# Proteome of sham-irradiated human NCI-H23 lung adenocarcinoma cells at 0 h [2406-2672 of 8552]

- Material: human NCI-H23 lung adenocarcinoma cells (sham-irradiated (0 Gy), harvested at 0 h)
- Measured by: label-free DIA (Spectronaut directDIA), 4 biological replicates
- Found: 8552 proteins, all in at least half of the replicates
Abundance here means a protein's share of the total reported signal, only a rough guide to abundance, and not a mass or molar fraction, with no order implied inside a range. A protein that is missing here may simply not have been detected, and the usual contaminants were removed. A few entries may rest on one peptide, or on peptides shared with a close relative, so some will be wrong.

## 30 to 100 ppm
Alpha-1B-glycoprotein (A1BG); ATP-binding cassette sub-family B member 10, mitochondrial (ABCB10); ATP-binding cassette sub-family C member 4 (ABCC4); 3-ketoacyl-CoA thiolase, peroxisomal (ACAA1); Acyl-CoA-binding domain-containing protein 5 (ACBD5); Lysosomal acid phosphatase (ACP2); Disintegrin and metalloproteinase domain-containing protein 15 (ADAM15); Adhesion G protein-coupled receptor E5 (ADGRE5); Adenosine kinase (ADK); ADP-dependent glucokinase (ADPGK); Adenylosuccinate synthetase isozyme 2 (ADSS2); Axin interactor, dorsalization-associated protein (AIDA); Adenylate kinase isoenzyme 1 (AK1); Aldo-keto reductase family 1 member A1 (AKR1A1); Succinate-semialdehyde dehydrogenase, mitochondrial (ALDH5A1); AMP deaminase 1 (AMPD1); Ankyrin repeat and KH domain-containing protein 1 (ANKHD1); AP-3 complex subunit mu-2 (AP3M2); ADP-ribosylation factor GTPase-activating protein 2 (ARFGAP2); Rho GTPase-activating protein 30 (ARHGAP30); cAMP-regulated phosphoprotein 19 (ARPP19); Set1/Ash2 histone methyltransferase complex subunit ASH2 (ASH2L).
Sodium/potassium-transporting ATPase subunit beta-1 (ATP1B1); Barrier-to-autointegration factor (BANF1); Ribosome biogenesis protein BMS1 homolog (BMS1); 3'(2'),5'-bisphosphate nucleotidase 1 (BPNT1); Complement C4-A (C4A); Coiled-coil domain-containing protein 22 (CCDC22); Coiled-coil domain-containing protein 6 (CCDC6); Coiled-coil domain-containing protein 86 (CCDC86); Coiled-coil domain-containing protein 93 (CCDC93); Membrane cofactor protein (CD46); Cyclin-dependent kinase 11B (CDK11B); Threonylcarbamoyladenosine tRNA methylthiotransferase (CDKAL1); Protein CEBPZOS (CEBPZOS); Cilia- and flagella-associated protein 20 (CFAP20); Cyclic GMP-AMP synthase (CGAS); Chromatin assembly factor 1 subunit A (CHAF1A); Anamorsin (CIAPIN1); Collagen alpha-1(VII) chain (COL7A1); COP9 signalosome complex subunit 8 (COPS8); 2-methoxy-6-polyprenyl-1,4-benzoquinol methylase, mitochondrial (COQ5); Ubiquinone biosynthesis monooxygenase COQ6, mitochondrial (COQ6); Ubiquinone biosynthesis protein COQ9, mitochondrial (COQ9).
Cytochrome c oxidase assembly protein COX19 (COX19); Casein kinase II subunit beta (CSNK2B); Alpha-catulin (CTNNAL1); CWF19-like protein 1 (CWF19L1); Drebrin-like protein (DBNL); Lariat debranching enzyme (DBR1); Dephospho-CoA kinase domain-containing protein (DCAKD); Probable ATP-dependent RNA helicase DDX6 (DDX6); Peroxisomal 2,4-dienoyl-CoA reductase [(3E)-enoyl-CoA-producing] (DECR2); Derlin-1 (DERL1); Decreased expression in renal and prostate cancer protein (DERPC); Putative ATP-dependent RNA helicase DHX57 (DHX57); Death-inducer obliterator 1 (DIDO1); Dystrophin (DMD); DnaJ homolog subfamily A member 4 (DNAJA4); DnaJ homolog subfamily C member 16 (DNAJC16); 5-hydroxymethyl-dUMP N-hydrolase (DNPH1); Deoxynucleotidyltransferase terminal-interacting protein 1 (DNTTIP1); Deoxynucleotidyltransferase terminal-interacting protein 2 (DNTTIP2); Dipeptidyl peptidase 2 (DPP7); 3-beta-hydroxysteroid-Delta(8),Delta(7)-isomerase (EBP); Engulfment and cell motility protein 2 (ELMO2).
ELMO domain-containing protein 2 (ELMOD2); ELKS/Rab6-interacting/CAST family member 1 (ERC1); Exonuclease 3'-5' domain-containing protein 2 (EXD2); Exosome complex component RRP42 (EXOSC7); Acyl-coenzyme A diphosphatase FITM2 (FITM2); Fibronectin type III and SPRY domain-containing protein 1 (FSD1); GA-binding protein alpha chain (GABPA); Transcriptional repressor p66-beta (GATAD2B); Ribosome-releasing factor 2, mitochondrial (GFM2); Glutamine--fructose-6-phosphate aminotransferase [isomerizing] 1 (GFPT1); Gamma-glutamylcyclotransferase (GGCT); GH3 domain-containing protein (GHDC); Ganglioside GM2 activator (GM2A); Glucocorticoid modulatory element-binding protein 2 (GMEB2); Protein GPR107 (GPR107); Progranulin (GRN); GrpE protein homolog 2, mitochondrial (GRPEL2); General transcription factor IIF subunit 1 (GTF2F1); General transcription factor 3C polypeptide 1 (GTF3C1); Histone H1.2 (H1-2); Histone H2A type 1 (H2AC11/H2AC12/H2AC14); Hepatoma-derived growth factor-related protein 2 (HDGFL2).
Beta-hexosaminidase subunit alpha (HEXA); Hepatocyte growth factor-regulated tyrosine kinase substrate (HGS); Adenosine 5'-monophosphoramidase HINT3 (HINT3); High mobility group protein 20A (HMG20A); Putative heat shock protein HSP 90-beta 2 (HSP90AB2P); Hsp70-binding protein 1 (HSPBP1); Isocitrate dehydrogenase [NAD] subunit gamma, mitochondrial (IDH3G); Insulin-like growth factor 2 (IGF2); Scaffold protein ILK (ILK); Phosphatidylinositol 3,4,5-trisphosphate 5-phosphatase 2 (INPPL1); Ras GTPase-activating-like protein IQGAP3 (IQGAP3); Interferon regulatory factor 2-binding protein 1 (IRF2BP1); 3-ketodihydrosphingosine reductase (KDSR); Chromosome-associated kinesin KIF4B (KIF4B); Importin subunit alpha-7 (KPNA6); GTPase KRas (KRAS); U6 snRNA-associated Sm-like protein LSm6 (LSM6); Melanoma-associated antigen 4 (MAGEA4); Dual specificity mitogen-activated protein kinase kinase 2 (MAP2K2); Mitogen-activated protein kinase kinase kinase kinase 4 (MAP4K4); Mediator of RNA polymerase II transcription subunit 15 (MED15); Mediator of RNA polymerase II transcription subunit 27 (MED27).
Protein MEMO1 (MEMO1); 7SK snRNA methylphosphate capping enzyme (MEPCE); Mitofusin-1 (MFN1); Alpha-1,3-mannosyl-glycoprotein 2-beta-N-acetylglucosaminyltransferase (MGAT1); Methylated-DNA--protein-cysteine methyltransferase (MGMT); MICOS complex subunit MIC13 (MICOS13); Protein MIX23 (MIX23); Myeloid leukemia factor 2 (MLF2); ER membrane protein complex subunit 5 (MMGT1); Vacuolar fusion protein MON1 homolog B (MON1B); Large ribosomal subunit protein mL46 (MRPL46); Small ribosomal subunit protein uS10m (MRPS10); Small ribosomal subunit protein bS21m (MRPS21); Small ribosomal subunit protein mS25 (MRPS25); Small ribosomal subunit protein bS6m (MRPS6); Magnesium transporter MRS2 homolog, mitochondrial (MRS2); NADH-ubiquinone oxidoreductase chain 2 (MT-ND2); NADH-ubiquinone oxidoreductase chain 5 (MT-ND5); Metastasis-associated protein MTA1 (MTA1); Transcription termination factor 3, mitochondrial (MTERF3); Unconventional myosin-Ib (MYO1B); NGFI-A-binding protein 2 (NAB2).
NEDD8-activating enzyme E1 regulatory subunit (NAE1); NBAS subunit of NRZ tethering complex (NBAS); Condensin complex subunit 3 (NCAPG); Condensin-2 complex subunit G2 (NCAPG2); SH2/SH3 adapter protein NCK1 (NCK1); NADH dehydrogenase [ubiquinone] 1 alpha subcomplex subunit 12 (NDUFA12); NADH dehydrogenase [ubiquinone] flavoprotein 3, mitochondrial (NDUFV3); Negative elongation factor B (NELFB); Neuroguidin (NGDN); Nucleolar MIF4G domain-containing protein 1 (NOM1); Nucleolar protein 14 (NOP14); Cytosolic 5'-nucleotidase 3A (NT5C3A); Cancer-related nucleoside-triphosphatase (NTPCR); Acyl-coenzyme A diphosphatase NUDT19 (NUDT19); Nuclear pore complex protein Nup133 (NUP133); PALM2-AKAP2 fusion protein (PALM2AKAP2); Alpha-parvin (PARVA); Beta-parvin (PARVB); Peroxisomal membrane protein PEX16 (PEX16); Phosphatidylinositol 4-kinase type 2-alpha (PI4K2A); Peptidyl-prolyl cis-trans isomerase NIMA-interacting 1 (PIN1); Phosphatidylinositol 5-phosphate 4-kinase type-2 gamma (PIP4K2C).
Phosphatidylinositol 4-phosphate 5-kinase type-1 alpha (PIP5K1A); Phosphatidylserine decarboxylase proenzyme, mitochondrial (PISD); Phosphatidylinositol transfer protein alpha isoform (PITPNA); Pleiotropic regulator 1 (PLRG1); Phosphomannomutase 2 (PMM2); Mismatch repair endonuclease PMS2 (PMS2); Protein O-glucosyltransferase 1 (POGLUT1); DNA polymerase delta catalytic subunit (POLD1); Polymerase delta-interacting protein 3 (POLDIP3); DNA polymerase epsilon subunit 3 (POLE3); DNA-directed RNA polymerase I subunit RPA34 (POLR1G); DNA-directed RNA polymerase II subunit RPB3 (POLR2C); DNA-directed RNA polymerase II subunit RPB7 (POLR2G); Inositol hexakisphosphate and diphosphoinositol-pentakisphosphate kinase (PPIP5K2); Protein phosphatase methylesterase 1 (PPME1); Serine/threonine-protein phosphatase PP1-gamma catalytic subunit (PPP1CC); Serine/threonine-protein phosphatase 2A 56 kDa regulatory subunit gamma isoform (PPP2R5C); Serine/threonine-protein phosphatase 2A 56 kDa regulatory subunit delta isoform (PPP2R5D); Prolyl endopeptidase-like (PREPL); Protein S (PROS1); 26S proteasome regulatory subunit 8 (PSMC5); Prostaglandin reductase 1 (PTGR1).
Tyrosine-protein phosphatase non-receptor type 12 (PTPN12); Rac GTPase-activating protein 1 (RACGAP1); Ras-related protein Ral-A (RALA); RNA-binding protein 10 (RBM10); Recombining binding protein suppressor of hairless (RBPJ); REST corepressor 3 (RCOR3); Retinol dehydrogenase 14 (RDH14); Receptor expression-enhancing protein 6 (REEP6); Oligoribonuclease, mitochondrial (REXO2); Rho-related GTP-binding protein RhoF (RHOF); Mitochondrial Rho GTPase 2 (RHOT2); E3 ubiquitin-protein ligase RNF126 (RNF126); Large ribosomal subunit protein P1 (RPLP1); Ribonuclease P protein subunit p38 (RPP38); Active regulator of SIRT1 (RPS19BP1); Ribosome biogenesis regulatory protein homolog (RRS1); Replication termination factor 2 (RTF2); Protein S100-A6 (S100A6); Scaffold attachment factor B2 (SAFB2); Small COPII coat GTPase SAR1B (SAR1B); Protein strawberry notch homolog 1 (SBNO1); SR-related and CTD-associated factor 8 (SCAF8).
Secretory carrier-associated membrane protein 2 (SCAMP2); Protein SDA1 homolog (SDAD1); Syndecan-1 (SDC1); Syndecan-4 (SDC4); Thioredoxin reductase-like selenoprotein T (SELENOT); Semaphorin-3C (SEMA3C); 14-3-3 protein sigma (SFN); Endophilin-B1 (SH3GLB1); NAD-dependent protein deacylase sirtuin-6 (SIRT6); Superkiller complex protein 3 (SKIC3); Mitochondrial ornithine transporter 1 (SLC25A15); STE20-like serine/threonine-protein kinase (SLK); Mothers against decapentaplegic homolog 4 (SMAD4); SWI/SNF-related matrix-associated actin-dependent regulator of chromatin subfamily A member 5 (SMARCA5); Survival of motor neuron-related-splicing factor 30 (SMNDC1); Spermine synthase (SMS); Signal peptidase complex subunit 1 (SPCS1); S1 RNA-binding domain-containing protein 1 (SRBD1); SCL-interrupting locus protein (STIL); Stomatin (STOM); Syntaxin-10 (STX10); Transcription elongation factor SPT6 (SUPT6H).
Tubulin-specific chaperone D (TBCD); Testis-expressed protein 10 (TEX10); Transforming growth factor beta-1 proprotein (TGFB1); Thrombospondin-1 (THBS1); Serine/threonine-protein kinase tousled-like 2 (TLK2); Transmembrane protein 160 (TMEM160); Transmembrane protein 18 (TMEM18); Transmembrane protein 192 (TMEM192); Transmembrane protein 70, mitochondrial (TMEM70); Transportin-3 (TNPO3); DNA topoisomerase 2-binding protein 1 (TOPBP1); TP53-binding protein 1 (TP53BP1); EKC/KEOPS complex subunit TP53RK (TP53RK); Trophoblast glycoprotein (TPBG); Trafficking protein particle complex subunit 8 (TRAPPC8); Multifunctional methyltransferase subunit TRM112-like protein (TRMT112); tRNA (adenine(58)-N(1))-methyltransferase non-catalytic subunit TRM6 (TRMT6); Tubulin alpha-4A chain (TUBA4A); Ubiquitin-conjugating enzyme E2 Z (UBE2Z); Ubiquilin-2 (UBQLN2); Ubiquitin carboxyl-terminal hydrolase (UCHL5); Ufm1-specific protease 2 (UFSP2).
2-hydroxyacylsphingosine 1-beta-galactosyltransferase (UGT8); Serine/threonine-protein kinase ULK1 (ULK1); Protein unc-50 homolog (UNC50); Unc-80 homolog, NALCN channel complex subunit (UNC80); Vesicle transport protein USE1 (USE1); Ubiquitin carboxyl-terminal hydrolase 15 (USP15); U3 small nucleolar RNA-associated protein 15 homolog (UTP15); U3 small nucleolar RNA-associated protein 18 homolog (UTP18); U3 small nucleolar RNA-associated protein 25 homolog (UTP25); Something about silencing protein 10 (UTP3); U3 small nucleolar RNA-associated protein 6 homolog (UTP6); Utrophin (UTRN); Vesicle associated membrane protein 8 (VAMP8); Vacuolar ATPase assembly protein VMA12 (VMA12); Vacuolar protein sorting-associated protein 33B (VPS33B); Vacuolar protein sorting-associated protein 53 homolog (VPS53); von Willebrand factor A domain-containing protein 8 (VWA8); WAP, Kazal, immunoglobulin, Kunitz and NTR domain-containing protein 2 (WFIKKN2); Pre-mRNA-splicing factor SYF1 (XAB2); Protein YIPF3 (YIPF3); Protein YIPF5 (YIPF5); YLP motif-containing protein 1 (YLPM1).
Zinc finger CCCH domain-containing protein 11A (ZC3H11A); Zinc finger matrin-type protein 2 (ZMAT2); Zinc finger protein 669 (ZNF669).